== NCU08666 HAD superfamily hydrolase in Neurospora crassa ==

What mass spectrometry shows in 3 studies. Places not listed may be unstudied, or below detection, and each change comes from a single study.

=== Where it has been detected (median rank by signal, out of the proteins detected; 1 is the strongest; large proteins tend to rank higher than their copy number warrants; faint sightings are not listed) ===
• conidia | #1300 of 3600 (1 study)
• mycelium | #1300 of 3600 (1 study)
• cultured cells | #1400 of 3200 (2 studies, 1200 to 1600)